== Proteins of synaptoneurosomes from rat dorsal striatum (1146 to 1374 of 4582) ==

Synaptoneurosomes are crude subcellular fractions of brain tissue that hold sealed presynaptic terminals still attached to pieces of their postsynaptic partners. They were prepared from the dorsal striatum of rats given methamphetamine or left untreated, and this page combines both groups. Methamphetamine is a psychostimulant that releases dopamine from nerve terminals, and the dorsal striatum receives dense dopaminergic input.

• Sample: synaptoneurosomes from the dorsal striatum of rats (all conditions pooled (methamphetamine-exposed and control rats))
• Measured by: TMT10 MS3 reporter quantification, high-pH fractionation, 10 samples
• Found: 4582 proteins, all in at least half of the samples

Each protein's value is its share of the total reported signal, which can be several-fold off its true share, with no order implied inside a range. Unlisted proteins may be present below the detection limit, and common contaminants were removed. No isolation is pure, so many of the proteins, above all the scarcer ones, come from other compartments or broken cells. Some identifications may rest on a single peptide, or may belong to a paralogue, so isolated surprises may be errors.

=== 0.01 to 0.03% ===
Similar to RIKEN cDNA 6430548M08 (6430548M08Rikl); Large ribosomal subunit protein eL31 (AABR07056668.1); Phosphatidylserine lipase ABHD16A (Abhd16a); Long-chain specific acyl-CoA dehydrogenase, mitochondrial (Acadl); Low molecular weight phosphotyrosine protein phosphatase (Acp1); Pituitary adenylate cyclase-activating polypeptide type I receptor (Adcyap1r1); Apical junction component 1 homolog (Ajm1); GTP:AMP phosphotransferase AK3, mitochondrial (Ak3); Aldo-keto reductase family 1 member B1 (Akr1b1); Aflatoxin B1 aldehyde reductase member 2 (Akr7a2); RAC-gamma serine/threonine-protein kinase (Akt3); Cytosolic 10-formyltetrahydrofolate dehydrogenase (Aldh1l1); Ankyrin repeat domain-containing protein 34A (Ankrd34a); Acidic leucine-rich nuclear phosphoprotein 32 family member A (Anp32a); AP-1 complex subunit mu-1 (Ap1m1); Apolipoprotein E (Apoe); MICOS complex subunit (Apoo); Aquaporin-4 (Aqp4); Rho GTPase activating protein 32 (Arhgap32); Caytaxin (Atcay); Sodium/potassium-transporting ATPase subunit beta-3 (Atp1b3); V-type proton ATPase subunit S1 (Atp6ap1).
B-cell receptor-associated protein (Bcap29); 3'(2'),5'-bisphosphate nucleotidase 1 (Bpnt1); Serine/threonine-protein kinase BRSK1 (Brsk1); Basigin (Bsg); C2CD2-like (C2cd2l); Voltage-dependent N-type calcium channel subunit alpha-1B (Cacna1b); Voltage-dependent R-type calcium channel subunit alpha-1E (Cacna1e); Voltage-dependent calcium channel subunit alpha-2/delta-2 (Cacna2d2); Cell adhesion molecule 4 (Cadm4); Calcium-binding and coiled-coil domain-containing protein 1 (Calcoco1); Calmodulin regulated spectrin-associated protein family, member 3 (Camsap3); Mitochondrial potassium channel (Ccdc51); Centriole, cilia and spindle-associated protein (Ccsap); Serine/threonine-protein kinase MRCK beta (Cdc42bpb); Cyclin-dependent kinase 17 (Cdk17); MICOS complex subunit Mic25 (Chchd6); Charged multivesicular body protein 3 (Chmp3); Protein cornichon homolog 2 (Cnih2); Contactin-2 (Cntn2); Cytochrome c oxidase assembly factor 6 (Coa6); Collagen alpha-1(II) chain (Col2a1); CRACD like (Cracdl).
Alpha-crystallin B chain (Cryab); Quinone oxidoreductase (Cryz); Casein kinase I isoform gamma-3 (Csnk1g3); Cysteine and glycine-rich protein 1 (Csrp1); Coxsackievirus and adenovirus receptor homolog (Cxadr); D-dopachrome decarboxylase (Ddt); Probable ATP-dependent RNA helicase DDX5 (Ddx5); DENN domain-containing protein 11 (Dennd11); Disco-interacting protein 2 homolog B (Dip2b); Disks large-associated protein 2 (Dlgap2); Disks large-associated protein 3 (Dlgap3); DnaJ homolog subfamily A member 2 (Dnaja2); DnaJ heat shock protein family (Hsp40) member C6 (Dnajc6); Dynamin-2 (Dnm2); Dipeptidyl peptidase 2 (Dpp7); Dynein light chain Tctex-type 1 (Dynlt1); Endothelin-converting enzyme-like 1 (Ecel1); Ethylmalonyl-CoA decarboxylase (Echdc1); EFR3 homolog B (Efr3b); EH domain-containing protein 1 (Ehd1); EH domain-containing protein 3 (Ehd3); Eukaryotic translation initiation factor 2 subunit 3, X-linked (Eif2s3).
Eukaryotic translation initiation factor 4H (Eif4h); Eukaryotic translation initiation factor 5 (Eif5); Ectonucleoside triphosphate diphosphohydrolase 2 (Entpd2); Glutamyl-prolyl-tRNA synthetase (Eprs1); ERO1-like protein alpha (Ero1a); Exocyst complex component 4 (Exoc4); Family with sequence similarity 120A (Fam120a); Protein FAM136A (Fam136a); Protein FAM210A (Fam210a); Fibroblast growth factor 12 (Fgf12); DOMON domain-containing protein FRRS1L (Frrs1l); FXYD domain-containing ion transport regulator 7 (Fxyd7); Gamma-aminobutyric acid receptor subunit alpha-1 (Gabra1); Cyclin-G-associated kinase (Gak); Ganglioside-induced differentiation-associated protein 1-like 1 (Gdap1l1); Guided entry of tail-anchored proteins factor 4 (Get4); ADP-ribosylation factor-binding protein GGA3 (Gga3); Lactoylglutathione lyase (Glo1); Glutaredoxin-3 (Glrx3); Mannose-1-phosphate guanylyltransferase regulatory subunit alpha (Gmppa); Guanine nucleotide-binding protein subunit alpha-12 (Gna12); Guanine nucleotide-binding protein subunit gamma (Gng3).
Guanine nucleotide-binding protein subunit gamma (Gng4); Glutamate receptor 3 (Gria3); Glutamate receptor ionotropic, NMDA 1 (Grin1); Glutathione S-transferase kappa 1 (Gstk1); Hyaluronan and proteoglycan link protein 1 (Hapln1); Histidine triad nucleotide binding protein 2 (Hint2); Non-histone chromosomal protein HMG-17 (Hmgn2); Peroxisomal multifunctional enzyme type 2 (Hsd17b4); (3R)-3-hydroxyacyl-CoA dehydrogenase (Hsd17b8); Inactive hydroxysteroid dehydrogenase-like protein 1 (Hsdl1); Hydroxysteroid dehydrogenase-like protein 2 (Hsdl2); Family with sequence similarity 126, member B (Hycc2); Protein IMPACT (Impact); Integrin subunit alpha V (Itgav); Isovaleryl-CoA dehydrogenase, mitochondrial (Ivd); Katanin p60 ATPase-containing subunit A-like 1 (Katnal1); Kelch repeat and BTB domain containing 11 (Kbtbd11); Voltage-gated potassium channel subunit beta-2 (Kcnab2); Kinesin light chain 1 (Klc1); Kinesin light chain (Klc2); Importin subunit alpha (Kpna3); Ragulator complex protein LAMTOR1 (Lamtor1).
Glutathione S-transferase LANCL1 (Lancl1); LIM domain-containing protein 2 (Limd2); Endoplasmic reticulum junction formation protein lunapark (Lnpk); Thymosin beta (LOC103693420); Alpha-2-macroglobulin receptor-associated protein (Lrpap1); Leucine rich repeat containing 4C (Lrrc4c); LYR motif containing 4 (Lyrm4); Membrane-associated guanylate kinase, WW and PDZ domain-containing protein 1 (Magi1); Mitogen-activated protein kinase 8 (Mapk8); Malonyl-CoA-acyl carrier protein transacylase (Mcat); Methylcrotonoyl-CoA carboxylase beta chain, mitochondrial (Mccc2); Malignant T-cell-amplified sequence 1 (Mcts1); Malic enzyme (Me2); Large ribosomal subunit protein uL11m (Mrpl11); Large ribosomal subunit protein mL37 (Mrpl37); Myotubularin related protein 9 (Mtmr9); Nascent polypeptide associated complex subunit alpha (Naca); NADH dehydrogenase [ubiquinone] 1 alpha subcomplex subunit 11 (Ndufa11); NADH dehydrogenase [ubiquinone] 1 alpha subcomplex subunit 13 (Ndufa13-ps1); NADH dehydrogenase [ubiquinone] 1 alpha subcomplex subunit 3 (Ndufa3); NADH dehydrogenase [ubiquinone] 1 alpha subcomplex subunit 5 (Ndufa5); NADH dehydrogenase [ubiquinone] 1 alpha subcomplex assembly factor 4 (Ndufaf4).
Neuroligin-3 (Nlgn3); NLR family member X1 (Nlrx1); Neuronal pentraxin receptor (Nptxr); Platelet-activating factor acetylhydrolase IB subunit alpha2 (Pafah1b2); Dual specificity calcium/calmodulin-dependent 3',5'-cyclic nucleotide phosphodiesterase 1C (Pde1c); Profilin-2 (Pfn2); 6-phosphogluconate dehydrogenase, decarboxylating (Pgd); Phosphoinositide phospholipase C (Plcl2); inorganic diphosphatase (Ppa1); Peptidyl-prolyl cis-trans isomerase B (Ppib); Protein phosphatase 1 regulatory subunit 12A (Ppp1r12a); Serine/threonine-protein phosphatase 2A 55 kDa regulatory subunit B delta isoform (Ppp2r2d); Serine/threonine-protein phosphatase 2A 56 kDa regulatory subunit (Ppp2r5d); 5'-AMP-activated protein kinase catalytic subunit alpha-2 (Prkaa2); Protein kinase C epsilon type (Prkce); Ribose-phosphate pyrophosphokinase 2 (Prps2); Peroxiredoxin-like 2A (Prxl2a); PH and SEC7 domain-containing protein 1 (Psd); Proteasome subunit alpha type-1 (Psma1); 26S proteasome regulatory subunit 8 (Psmc5); Proteasome 26S subunit, non-ATPase 6 (Psmd6); 26S proteasome non-ATPase regulatory subunit 9 (Psmd9).
Proteasome (prosome, macropain) activator subunit 1 (PA28 alpha), pseudogene 1 (Psme1-ps1); Proteasome inhibitor PI31 subunit (Psmf1); Tyrosine-protein phosphatase non-receptor type 9 (Ptpn9); Receptor-type tyrosine-protein phosphatase alpha (Ptpra); Receptor-type tyrosine-protein phosphatase N2 (Ptprn2); UPF0235 protein C15orf40 homolog (Q505I4); RAB5B, member RAS oncogene family (Rab5b); Ras-related protein Rab-6A (Rab6a); Rab GTPase-binding effector protein 1 (Rabep1); UV excision repair protein RAD23 homolog B (Rad23b); Ras-related protein Rap-1A (Rap1a); Rap guanine nucleotide exchange factor 2 (Rapgef2); Retinol dehydrogenase 14 (Rdh14); Oligoribonuclease, mitochondrial (Rexo2); Large ribosomal subunit protein uL15 (RGD1559972); Regulating synaptic membrane exocytosis protein 2 (Rims2); Regulator of microtubule dynamics protein 3 (Rmdn3); Aminopeptidase B (Rnpep); S100 calcium binding protein A16 (S100a16); Protein S100-B (S100b); NAD(+) hydrolase SARM1 (Sarm1); Secretory carrier-associated membrane protein 4 (Scamp4).
Seizure related 6 homolog (Sez6); SH3 domain-containing kinase-binding protein 1 (Sh3kbp1); Sodium/bile acid cotransporter 4 (Slc10a4); Tricarboxylate transport protein, mitochondrial (Slc25a1); Solute carrier family 39 member 10 (Slc39a10); Choline transporter-like protein 1 (Slc44a1); Sodium- and chloride-dependent GABA transporter 1 (Slc6a1); Sarcolemmal membrane-associated protein (Slmap); Sorting nexin (Snx6); Sortilin-related VPS10 domain containing receptor 2 (Sorcs2); Spire-type actin nucleation factor 1 (Spire1); SPRY domain-containing protein 7 (Spryd7); Proto-oncogene tyrosine-protein kinase Src (Src); Signal transducing adaptor molecule (Stam); StAR-related lipid transfer domain containing 10 (Stard10); STE20/SPS1-related proline-alanine-rich protein kinase (Stk39); Stathmin-3 (Stmn3); Synaptic vesicle 2-related protein (Svop); Synapse associated protein 1 (Syap1); Synaptopodin (Synpo); Transgelin-2 (Tagln2); TBC1 domain family member 23 (Tbc1d23).
Tubulin folding cofactor C (Tbcc); Serotransferrin (Tf); Mitochondrial import inner membrane translocase subunit Tim8 A (Timm8a); Voltage-gated monoatomic cation channel TMEM109 (Tmem109); Thioredoxin-related transmembrane protein 3 (Tmx3); Tenascin-R (Tnr); Target of myb1 like 2 membrane trafficking protein (Tom1l2); Trafficking protein particle complex subunit 3 (Trappc3); Tetraspanin (Tspan7); Tetratricopeptide repeat domain 7B (Ttc7b); Protein tweety homolog 1 (Ttyh1); Protein tweety homolog (Ttyh3); Tubulin beta-4B chain (Tubb4b); Ubiquitin-like modifier-activating enzyme 5 (Uba5); Ubiquitin-conjugating enzyme E2 variant 2 (Ube2v2); Ubiquitin-like protein 4A (Ubl4a); E3 ubiquitin-protein ligase UBR4 (Ubr4); Ubiquitin-fold modifier-conjugating enzyme 1 (Ufc1); Cytochrome b-c1 complex subunit 8 (Uqcrq); General vesicular transport factor p115 (Uso1); Ubiquitin carboxyl-terminal hydrolase (Usp14); Vesicle-associated membrane protein 7 (Vamp7).
Valine--tRNA ligase (Vars1); Vinculin (Vcl); Vacuolar protein sorting-associated protein 26A (Vps26a); VPS26 retromer complex component B (Vps26b); Vacuolar protein-sorting-associated protein 36 (Vps36); Vacuolar protein sorting-associated protein 53 homolog (Vps53); Wolframin ER transmembrane glycoprotein (Wfs1); Tyrosine--tRNA ligase, mitochondrial (Yars2); Tyrosine-protein kinase Yes (Yes1).